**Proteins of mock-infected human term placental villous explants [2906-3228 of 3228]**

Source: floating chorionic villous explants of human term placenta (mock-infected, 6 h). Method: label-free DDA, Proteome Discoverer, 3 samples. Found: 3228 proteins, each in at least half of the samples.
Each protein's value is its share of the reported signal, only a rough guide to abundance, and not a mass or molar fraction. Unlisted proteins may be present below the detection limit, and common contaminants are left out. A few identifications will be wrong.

- RNA cytosine C(5)-methyltransferase NSUN2 (NSUN2)	2.3 ppm, seen in 2 of 3
- Ubiquitin-conjugating enzyme E2 G2 (UBE2G2)	2.3 ppm
- Xaa-Pro dipeptidase (PEPD)	2.3 ppm
- Cyclin-dependent kinase 3 (CDK3)	2.3 ppm, seen in 2 of 3
- WD repeat and FYVE domain-containing protein 3 (WDFY3)	2.3 ppm
- Peptidyl-tRNA hydrolase 2, mitochondrial (PTRH2)	2.3 ppm
- A-kinase anchor protein 13 (AKAP13)	2.3 ppm, seen in 2 of 3
- Carbamoyl-phosphate synthase [ammonia], mitochondrial (CPS1)	2.3 ppm
- Protein Dr1 (DR1)	2.3 ppm, seen in 2 of 3
- WD repeat-containing protein 82 (WDR82)	2.3 ppm
- Transient receptor potential cation channel subfamily V member 4 (TRPV4)	2.3 ppm
- Sarcoplasmic/endoplasmic reticulum calcium ATPase 3 (ATP2A3)	2.3 ppm
- Serine/threonine-protein phosphatase 6 catalytic subunit (PPP6C)	2.3 ppm
- Chloride intracellular channel protein 2 (CLIC2)	2.2 ppm
- WD repeat-containing protein 43 (WDR43)	2.2 ppm
- Dynactin subunit 6 (DCTN6)	2.2 ppm
- KN motif and ankyrin repeat domain-containing protein 1 (KANK1)	2.2 ppm
- Nuclear respiratory factor 1 (NRF1)	2.2 ppm
- Triokinase/FMN cyclase (TKFC)	2.2 ppm
- Torsin-2A (TOR2A)	2.2 ppm
- Cyclin-G-associated kinase (GAK)	2.2 ppm
- Transient receptor potential cation channel subfamily V member 2 (TRPV2)	2.2 ppm
- Ankyrin repeat domain-containing protein 13A (ANKRD13A)	2.2 ppm
- Uncharacterized protein FLJ45252 (Q6ZSR9)	2.2 ppm
- Short/branched chain specific acyl-CoA dehydrogenase, mitochondrial (ACADSB)	2.2 ppm
- Protein IWS1 homolog (IWS1)	2.2 ppm
- Casein kinase I isoform delta (CSNK1D)	2.2 ppm, seen in 2 of 3
- Transforming growth factor beta activator LRRC32 (LRRC32)	2.2 ppm, seen in 2 of 3
- Pregnancy-specific beta-1-glycoprotein 7 (PSG7)	2.1 ppm
- Ubiquitin-conjugating enzyme E2 variant 2 (UBE2V2)	2.1 ppm, seen in 2 of 3
- Integrin alpha-2 (ITGA2)	2.1 ppm
- GTPase NRas (NRAS)	2.1 ppm
- Tetranectin (CLEC3B)	2.1 ppm
- Transcriptional regulator QRICH1 (QRICH1)	2.1 ppm
- Rab-like protein 6 (RABL6)	2.1 ppm
- Ornithine aminotransferase, mitochondrial (OAT)	2.1 ppm
- Death-associated protein kinase 3 (DAPK3)	2.1 ppm
- PC4 and SFRS1-interacting protein (PSIP1)	2.1 ppm
- Melanoma-associated antigen D2 (MAGED2)	2.1 ppm, seen in 2 of 3
- Syntaxin-binding protein 1 (STXBP1)	2.1 ppm
- Serine/threonine-protein phosphatase 2A 56 kDa regulatory subunit epsilon isoform (PPP2R5E)	2.1 ppm
- Proteasome subunit beta type-10 (PSMB10)	2.1 ppm
- Dynamin-3 (DNM3)	2.1 ppm
- Glycogen synthase kinase-3 alpha (GSK3A)	2.1 ppm, seen in 2 of 3
- Vesicle transport protein SEC20 (BNIP1)	2.1 ppm
- DENN domain-containing protein 4C (DENND4C)	2.1 ppm
- Follistatin-related protein 1 (FSTL1)	2.1 ppm
- Ubiquitin-like modifier-activating enzyme 7 (UBA7)	2 ppm
- Pyridoxine-5'-phosphate oxidase (PNPO)	2 ppm
- Ras-related protein Rap-2c (RAP2C)	2 ppm
- MARCKS-related protein (MARCKSL1)	2 ppm
- Activating signal cointegrator 1 complex subunit 3 (ASCC3)	2 ppm
- Amine oxidase [flavin-containing] B (MAOB)	2 ppm
- Eukaryotic translation initiation factor 4E type 2 (EIF4E2)	2 ppm
- Cysteine-rich motor neuron 1 protein (CRIM1)	2 ppm
- Solute carrier family 12 member 9 (SLC12A9)	2 ppm
- Ran-binding protein 9 (RANBP9)	2 ppm
- Translation initiation factor eIF2B subunit beta (EIF2B2)	2 ppm
- Cytosolic iron-sulfur assembly component 2B (CIAO2B)	2 ppm, seen in 2 of 3
- WD repeat-containing protein 48 (WDR48)	2 ppm
- GPI ethanolamine phosphate transferase 3, catalytic subunit (PIGO)	2 ppm
- Mannose-1-phosphate guanylyltransferase catalytic subunit beta (GMPPB)	2 ppm
- cAMP-dependent protein kinase catalytic subunit beta (PRKACB)	2 ppm
- Chromodomain-helicase-DNA-binding protein 3 (CHD3)	2 ppm
- Leucine zipper protein 1 (LUZP1)	2 ppm
- Adenosine 5'-monophosphoramidase HINT3 (HINT3)	2 ppm
- Misshapen-like kinase 1 (MINK1)	2 ppm
- Oxysterol-binding protein-related protein 11 (OSBPL11)	2 ppm
- Adenylate kinase 4, mitochondrial (AK4)	2 ppm
- Synemin (SYNM)	2 ppm
- DDB1- and CUL4-associated factor 8 (DCAF8)	1.9 ppm
- Cohesin subunit SA-1 (STAG1)	1.9 ppm
- Tubulin-specific chaperone cofactor E-like protein (TBCEL)	1.9 ppm
- General transcription factor 3C polypeptide 1 (GTF3C1)	1.9 ppm, seen in 2 of 3
- Trafficking protein particle complex subunit 12 (TRAPPC12)	1.9 ppm, seen in 2 of 3
- Spermatogenesis-defective protein 39 homolog (VIPAS39)	1.9 ppm, seen in 2 of 3
- H(+)/Cl(-) exchange transporter 7 (CLCN7)	1.9 ppm
- Kynurenine--oxoglutarate transaminase 3 (KYAT3)	1.9 ppm
- Vacuolar protein sorting-associated protein 26B (VPS26B)	1.9 ppm, seen in 2 of 3
- Ubiquitin conjugation factor E4 A (UBE4A)	1.9 ppm
- Nipped-B-like protein (NIPBL)	1.9 ppm
- Creatine kinase B-type (CKB)	1.9 ppm, seen in 2 of 3
- Prostaglandin reductase 3 (PTGR3)	1.9 ppm
- Schlafen family member 5 (SLFN5)	1.9 ppm
- Rap1 GTPase-GDP dissociation stimulator 1 (RAP1GDS1)	1.9 ppm
- Vacuolar protein sorting-associated protein 11 homolog (VPS11)	1.8 ppm
- Myeloid cell nuclear differentiation antigen (MNDA)	1.8 ppm
- Lysophospholipase-like protein 1 (LYPLAL1)	1.8 ppm
- Adenylyl cyclase-associated protein 2 (CAP2)	1.8 ppm
- Splicing factor 45 (RBM17)	1.8 ppm
- Serine/threonine-protein phosphatase 4 regulatory subunit 1 (PPP4R1)	1.8 ppm
- Dipeptidyl peptidase 2 (DPP7)	1.8 ppm
- AP-1 complex subunit sigma-1A (AP1S1)	1.8 ppm
- Poly(rC)-binding protein 3 (PCBP3)	1.7 ppm, seen in 2 of 3
- Ribosomal biogenesis protein LAS1L (LAS1L)	1.7 ppm
- Arfaptin-1 (ARFIP1)	1.7 ppm
- Protein O-GlcNAcase (OGA)	1.7 ppm
- Immunoglobulin heavy constant gamma 4 (IGHG4)	1.7 ppm
- Large ribosomal subunit protein uL11m (MRPL11)	1.7 ppm, seen in 2 of 3
- Metastasis-associated protein MTA1 (MTA1)	1.7 ppm
- Mitochondrial fission regulator 1-like (MTFR1L)	1.7 ppm
- BRISC and BRCA1-A complex member 1 (BABAM1)	1.7 ppm
- Oxysterol-binding protein-related protein 9 (OSBPL9)	1.7 ppm
- RNA polymerase-associated protein CTR9 homolog (CTR9)	1.7 ppm
- Gamma-synuclein (SNCG)	1.7 ppm
- Tenascin (TNC)	1.7 ppm, seen in 2 of 3
- Peptidyl-prolyl cis-trans isomerase FKBP7 (FKBP7)	1.7 ppm, seen in 2 of 3
- Phostensin (PPP1R18)	1.7 ppm, seen in 2 of 3
- Phospholipid transfer protein (PLTP)	1.7 ppm
- Lipase maturation factor 2 (LMF2)	1.7 ppm
- Gamma-tubulin complex component 2 (TUBGCP2)	1.7 ppm
- Mitochondrial dicarboxylate carrier (SLC25A10)	1.7 ppm
- DnaJ homolog subfamily C member 1 (DNAJC1)	1.7 ppm
- E3 ubiquitin-protein ligase TRIM56 (TRIM56)	1.7 ppm
- Dolichyl pyrophosphate Glc1Man9GlcNAc2 alpha-1,3-glucosyltransferase (ALG8)	1.7 ppm, seen in 2 of 3
- Replication factor C subunit 2 (RFC2)	1.7 ppm
- NudC domain-containing protein 1 (NUDCD1)	1.6 ppm
- Bone morphogenetic protein 1 (BMP1)	1.6 ppm
- Pre-mRNA-splicing factor RBM22 (RBM22)	1.6 ppm
- Mitochondrial carnitine/acylcarnitine carrier protein (SLC25A20)	1.6 ppm
- Importin-8 (IPO8)	1.6 ppm
- Metastasis-associated protein MTA3 (MTA3)	1.6 ppm, seen in 2 of 3
- Leucine-rich repeat flightless-interacting protein 1 (LRRFIP1)	1.6 ppm
- von Willebrand factor A domain-containing protein 5A (VWA5A)	1.6 ppm
- GTP-binding protein 1 (GTPBP1)	1.6 ppm
- Transcription factor AP-2 gamma (TFAP2C)	1.6 ppm
- Vacuolar protein-sorting-associated protein 25 (VPS25)	1.6 ppm
- BRO1 domain-containing protein BROX (BROX)	1.6 ppm
- DNA replication licensing factor MCM7 (MCM7)	1.6 ppm, seen in 2 of 3
- Aldehyde dehydrogenase 1A1 (ALDH1A1)	1.6 ppm
- CCR4-NOT transcription complex subunit 2 (CNOT2)	1.6 ppm
- Uroporphyrinogen decarboxylase (UROD)	1.6 ppm
- RNA binding motif protein, X-linked-like-1 (RBMXL1)	1.6 ppm, seen in 2 of 3
- Methionine adenosyltransferase 2 subunit beta (MAT2B)	1.5 ppm
- Myeloid differentiation primary response protein MyD88 (MYD88)	1.5 ppm
- Tight junction-associated protein 1 (TJAP1)	1.5 ppm
- Endoplasmic reticulum-Golgi intermediate compartment protein 2 (ERGIC2)	1.5 ppm, seen in 2 of 3
- Ethylmalonyl-CoA decarboxylase (ECHDC1)	1.5 ppm, seen in 2 of 3
- Protein Wnt-2 (WNT2)	1.5 ppm
- Exosome complex component RRP46 (EXOSC5)	1.5 ppm
- Interferon-induced protein with tetratricopeptide repeats 3 (IFIT3)	1.5 ppm
- Pyruvate kinase PKLR (PKLR)	1.5 ppm
- Sickle tail protein homolog (KIAA1217)	1.5 ppm
- Plexin-B1 (PLXNB1)	1.5 ppm
- UBX domain-containing protein 4 (UBXN4)	1.5 ppm
- Protocadherin-1 (PCDH1)	1.5 ppm
- Angiotensin-converting enzyme (ACE)	1.5 ppm, seen in 2 of 3
- La-related protein 4B (LARP4B)	1.5 ppm
- Set1/Ash2 histone methyltransferase complex subunit ASH2 (ASH2L)	1.5 ppm
- Palmitoyl-protein thioesterase 1 (PPT1)	1.4 ppm
- Glia maturation factor beta (GMFB)	1.4 ppm
- Thyroid receptor-interacting protein 11 (TRIP11)	1.4 ppm
- Prostasin (PRSS8)	1.4 ppm
- Muscleblind-like protein 3 (MBNL3)	1.4 ppm
- EF-hand domain-containing protein D1 (EFHD1)	1.4 ppm
- Mitochondrial antiviral-signaling protein (MAVS)	1.4 ppm
- Talin-2 (TLN2)	1.4 ppm
- IQ motif and SEC7 domain-containing protein 1 (IQSEC1)	1.4 ppm
- DENN domain-containing protein 2B (DENND2B)	1.4 ppm
- Complement factor B (CFB)	1.4 ppm, seen in 2 of 3
- Gap junction alpha-1 protein (GJA1)	1.4 ppm, seen in 2 of 3
- Protein spinster homolog 1 (SPNS1)	1.3 ppm, seen in 2 of 3
- Golgin subfamily A member 7 (GOLGA7)	1.3 ppm
- Zinc finger CCHC domain-containing protein 8 (ZCCHC8)	1.3 ppm, seen in 2 of 3
- Zinc finger protein 638 (ZNF638)	1.3 ppm
- Homeobox protein cut-like 1 (CUX1)	1.3 ppm, seen in 2 of 3
- Phosphatidylinositol 5-phosphate 4-kinase type-2 gamma (PIP4K2C)	1.3 ppm
- ATP-dependent translocase ABCB1 (ABCB1)	1.3 ppm
- Epithelial splicing regulatory protein 1 (ESRP1)	1.3 ppm
- WD repeat-containing protein 26 (WDR26)	1.3 ppm, seen in 2 of 3
- Pogo transposable element with ZNF domain (POGZ)	1.3 ppm
- Serine/threonine-protein phosphatase 4 regulatory subunit 2 (PPP4R2)	1.3 ppm
- Glutamyl aminopeptidase (ENPEP)	1.3 ppm
- Transformation/transcription domain-associated protein (TRRAP)	1.3 ppm
- Protein PALS1 (PALS1)	1.3 ppm
- Exophilin-5 (EXPH5)	1.3 ppm
- Kinesin light chain 4 (KLC4)	1.3 ppm
- Spliceosome-associated protein CWC15 homolog (CWC15)	1.3 ppm
- Acetyl-coenzyme A synthetase, cytoplasmic (ACSS2)	1.3 ppm
- Protein PBDC1 (PBDC1)	1.2 ppm
- Multiple coagulation factor deficiency protein 2 (MCFD2)	1.2 ppm, seen in 2 of 3
- Ubiquilin-2 (UBQLN2)	1.2 ppm, seen in 2 of 3
- CMP-N-acetylneuraminate-beta-galactosamide-alpha-2,3-sialyltransferase 1 (ST3GAL1)	1.2 ppm
- Superkiller complex protein 2 (SKIC2)	1.2 ppm
- NLR family member X1 (NLRX1)	1.2 ppm
- Uncharacterized protein C11orf96 (C11orf96)	1.2 ppm, seen in 2 of 3
- Ribosomal protein S6 kinase alpha-3 (RPS6KA3)	1.2 ppm, seen in 2 of 3
- Phosphatidylserine decarboxylase proenzyme, mitochondrial (PISD)	1.2 ppm
- Integrator complex subunit 3 (INTS3)	1.2 ppm
- ATP-dependent RNA helicase DHX30 (DHX30)	1.2 ppm
- Endothelial lipase (LIPG)	1.2 ppm, seen in 2 of 3
- Mitochondrial Rho GTPase 2 (RHOT2)	1.2 ppm
- Large ribosomal subunit protein uL1m (MRPL1)	1.2 ppm, seen in 2 of 3
- Quinone oxidoreductase-like protein 1 (CRYZL1)	1.2 ppm
- Polymerase delta-interacting protein 2 (POLDIP2)	1.2 ppm, seen in 2 of 3
- Epidermal growth factor receptor kinase substrate 8 (EPS8)	1.2 ppm, seen in 2 of 3
- Myelin protein zero-like protein 1 (MPZL1)	1.1 ppm
- Methyl-CpG-binding domain protein 3 (MBD3)	1.1 ppm
- Rab-like protein 3 (RABL3)	1.1 ppm
- DnaJ homolog subfamily B member 12 (DNAJB12)	1.1 ppm
- CTP synthase 1 (CTPS1)	1.1 ppm, seen in 2 of 3
- Peptidyl-prolyl cis-trans isomerase C (PPIC)	1.1 ppm, seen in 2 of 3
- Large ribosomal subunit protein uL29m (MRPL47)	1.1 ppm, seen in 2 of 3
- Inositol polyphosphate 5-phosphatase K (INPP5K)	1.1 ppm
- Cellular retinoic acid-binding protein 1 (CRABP1)	1.1 ppm
- Cleavage stimulation factor subunit 2 tau variant (CSTF2T)	1.1 ppm
- Importin-4 (IPO4)	1.1 ppm
- UDP-N-acetylglucosamine transferase subunit ALG13 (ALG13)	1.1 ppm
- Signal transducing adapter molecule 1 (STAM)	1.1 ppm
- Transmembrane emp24 domain-containing protein 5 (TMED5)	1.1 ppm, seen in 2 of 3
- Zinc finger protein 143 (ZNF143)	1.1 ppm, seen in 2 of 3
- Transcription factor BTF3 homolog 4 (BTF3L4)	1.1 ppm
- SHC-transforming protein 1 (SHC1)	1.1 ppm
- Tyrosine-protein phosphatase non-receptor type 12 (PTPN12)	1.1 ppm, seen in 2 of 3
- SWI/SNF complex subunit SMARCC1 (SMARCC1)	1 ppm
- Myotubularin-related protein 5 (SBF1)	1 ppm
- Protein deacetylase HDAC6 (HDAC6)	1 ppm
- Lys-63-specific deubiquitinase BRCC36 (BRCC3)	1 ppm
- T-box transcription factor TBX3 (TBX3)	1 ppm
- BAG family molecular chaperone regulator 5 (BAG5)	1 ppm
- Lipid scramblase CLPTM1L (CLPTM1L)	1 ppm
- Golgi integral membrane protein 4 (GOLIM4)	1 ppm, seen in 2 of 3
- Carbonyl reductase [NADPH] 3 (CBR3)	1 ppm
- Tumor necrosis factor alpha-induced protein 8-like protein 2 (TNFAIP8L2)	0.99 ppm
- Pregnancy-specific beta-1-glycoprotein 11 (PSG11)	0.98 ppm
- Aspartate aminotransferase, cytoplasmic (GOT1)	0.96 ppm, seen in 2 of 3
- Phosphoenolpyruvate carboxykinase [GTP], mitochondrial (PCK2)	0.95 ppm
- Brefeldin A-inhibited guanine nucleotide-exchange protein 1 (ARFGEF1)	0.93 ppm, seen in 2 of 3
- Membrane progestin receptor alpha (PAQR7)	0.92 ppm
- ATP-dependent RNA helicase DDX39A (DDX39A)	0.92 ppm
- Arf-GAP with Rho-GAP domain, ANK repeat and PH domain-containing protein 1 (ARAP1)	0.92 ppm
- Antigen peptide transporter 2 (TAP2)	0.92 ppm, seen in 2 of 3
- Armadillo repeat-containing protein 1 (ARMC1)	0.91 ppm, seen in 2 of 3
- Trafficking protein particle complex subunit 10 (TRAPPC10)	0.91 ppm, seen in 2 of 3
- Vacuolar protein sorting-associated protein VTA1 homolog (VTA1)	0.91 ppm
- Exportin-5 (XPO5)	0.9 ppm
- Disks large homolog 3 (DLG3)	0.9 ppm
- Protein AMBP (AMBP)	0.89 ppm
- Zinc finger CCCH domain-containing protein 18 (ZC3H18)	0.89 ppm, seen in 2 of 3
- Polyamine-transporting ATPase 13A3 (ATP13A3)	0.89 ppm
- Cyclin-dependent kinase 5 (CDK5)	0.88 ppm
- Serine/threonine-protein kinase N2 (PKN2)	0.88 ppm, seen in 2 of 3
- Ribonucleoprotein PTB-binding 1 (RAVER1)	0.87 ppm
- Crooked neck-like protein 1 (CRNKL1)	0.86 ppm
- Putative nascent polypeptide-associated complex subunit alpha-like protein (NACA4P)	0.86 ppm, seen in 2 of 3
- Neurabin-2 (PPP1R9B)	0.83 ppm, seen in 2 of 3
- Serine/threonine-protein kinase D2 (PRKD2)	0.82 ppm
- 1-acyl-sn-glycerol-3-phosphate acyltransferase alpha (AGPAT1)	0.8 ppm
- Phosphatidylinositol 5-phosphate 4-kinase type-2 beta (PIP4K2B)	0.8 ppm, seen in 2 of 3
- Allograft inflammatory factor 1 (AIF1)	0.8 ppm, seen in 2 of 3
- Actin-related protein 10 (ACTR10)	0.79 ppm
- Protein phosphatase 1 regulatory subunit 21 (PPP1R21)	0.79 ppm
- Serine/threonine-protein kinase 38 (STK38)	0.78 ppm
- DnaJ homolog subfamily B member 4 (DNAJB4)	0.78 ppm
- Syntaxin-18 (STX18)	0.78 ppm, seen in 2 of 3
- RNA helicase aquarius (AQR)	0.78 ppm
- Disks large-associated protein 4 (DLGAP4)	0.77 ppm
- RNA-binding protein 27 (RBM27)	0.75 ppm
- Activin receptor type-1-like (ACVRL1)	0.75 ppm
- Oxysterol-binding protein-related protein 8 (OSBPL8)	0.75 ppm
- Spectrin beta chain, non-erythrocytic 2 (SPTBN2)	0.75 ppm, seen in 2 of 3
- ATP-dependent RNA helicase DHX29 (DHX29)	0.74 ppm
- General transcription factor 3C polypeptide 2 (GTF3C2)	0.74 ppm, seen in 2 of 3
- Pre-mRNA-splicing factor 38A (PRPF38A)	0.72 ppm, seen in 2 of 3
- Large ribosomal subunit protein uL13m (MRPL13)	0.72 ppm
- Tyrosine-protein kinase SYK (SYK)	0.72 ppm
- Serine beta-lactamase-like protein LACTB, mitochondrial (LACTB)	0.71 ppm, seen in 2 of 3
- Antiviral innate immune response effector IFIT1 (IFIT1)	0.7 ppm
- Exosome complex component RRP42 (EXOSC7)	0.69 ppm, seen in 2 of 3
- UPF0449 protein C19orf25 (C19orf25)	0.68 ppm
- Transmembrane protein 87A (TMEM87A)	0.67 ppm
- Interferon-induced 35 kDa protein (IFI35)	0.67 ppm
- Lysosomal acid glucosylceramidase (GBA1)	0.67 ppm, seen in 2 of 3
- DNA mismatch repair protein Msh6 (MSH6)	0.66 ppm, seen in 2 of 3
- Intersectin-2 (ITSN2)	0.65 ppm, seen in 2 of 3
- von Willebrand factor A domain-containing protein 8 (VWA8)	0.63 ppm, seen in 2 of 3
- Metallothionein-1X (MT1X)	0.62 ppm, seen in 2 of 3
- Olfactomedin-like protein 3 (OLFML3)	0.62 ppm
- Plexin-D1 (PLXND1)	0.62 ppm, seen in 2 of 3
- Dystrophin (DMD)	0.62 ppm
- Tyrosine-protein kinase CSK (CSK)	0.61 ppm
- Gasdermin-D (GSDMD)	0.61 ppm
- Kinesin-like protein KIF13B (KIF13B)	0.61 ppm
- Methylosome subunit pICln (CLNS1A)	0.61 ppm, seen in 2 of 3
- Glycerol-3-phosphate phosphatase (PGP)	0.61 ppm
- Glycogen phosphorylase, muscle form (PYGM)	0.6 ppm
- E3 ubiquitin-protein ligase RNF123 (RNF123)	0.59 ppm
- COMM domain-containing protein 7 (COMMD7)	0.59 ppm
- GA-binding protein alpha chain (GABPA)	0.58 ppm
- Ankyrin repeat and LEM domain-containing protein 2 (ANKLE2)	0.57 ppm
- Charged multivesicular body protein 1b (CHMP1B)	0.57 ppm
- Leucine-rich repeat-containing protein 40 (LRRC40)	0.56 ppm
- WD repeat-containing protein 37 (WDR37)	0.55 ppm
- FYVE, RhoGEF and PH domain-containing protein 4 (FGD4)	0.54 ppm
- Partitioning defective 3 homolog (PARD3)	0.54 ppm, seen in 2 of 3
- Activating signal cointegrator 1 (TRIP4)	0.53 ppm, seen in 2 of 3
- Trafficking protein particle complex subunit 11 (TRAPPC11)	0.51 ppm
- Uncharacterized protein KIAA2013 (KIAA2013)	0.5 ppm, seen in 2 of 3
- Dual E2 ubiquitin-conjugating enzyme/E3 ubiquitin-protein ligase BIRC6 (BIRC6)	0.5 ppm
- CLIP-associating protein 2 (CLASP2)	0.49 ppm, seen in 2 of 3
- Serine/threonine-protein kinase tousled-like 1 (TLK1)	0.48 ppm
- m7GpppX diphosphatase (DCPS)	0.47 ppm
- Coiled-coil domain-containing protein 180 (CCDC180)	0.46 ppm, seen in 2 of 3
- Short-chain dehydrogenase/reductase 3 (DHRS3)	0.44 ppm, seen in 2 of 3
- Nucleolar protein 3 (NOL3)	0.43 ppm, seen in 2 of 3
- Protein phosphatase 1 regulatory subunit 12C (PPP1R12C)	0.43 ppm, seen in 2 of 3
- Large ribosomal subunit protein mL51 (MRPL51)	0.43 ppm, seen in 2 of 3
- Dual specificity protein phosphatase 12 (DUSP12)	0.42 ppm
- Caspase recruitment domain-containing protein 19 (CARD19)	0.42 ppm, seen in 2 of 3
- Glucoside xylosyltransferase 1 (GXYLT1)	0.41 ppm
- Ephrin type-B receptor 3 (EPHB3)	0.39 ppm, seen in 2 of 3
- Ras-related protein Rab-11A (RAB11A)	0.39 ppm, seen in 2 of 3
- Small ribosomal subunit protein mS27 (MRPS27)	0.38 ppm
- WD repeat-containing protein 91 (WDR91)	0.37 ppm, seen in 2 of 3
- Disheveled-associated activator of morphogenesis 1 (DAAM1)	0.35 ppm, seen in 2 of 3
- Dedicator of cytokinesis protein 8 (DOCK8)	0.34 ppm
- Lysosomal protective protein (CTSA)	0.32 ppm
- Cytochrome c oxidase assembly factor 7 (COA7)	0.26 ppm, seen in 2 of 3
- Transmembrane protein 192 (TMEM192)	0.22 ppm, seen in 2 of 3
- Splicing regulator ARVCF (ARVCF)	0.21 ppm, seen in 2 of 3
- Copine-2 (CPNE2)	0.15 ppm, seen in 2 of 3
- Tether containing UBX domain for GLUT4 (ASPSCR1)	0.11 ppm, seen in 2 of 3
- EH domain-binding protein 1-like protein 1 (EHBP1L1)	0.11 ppm, seen in 2 of 3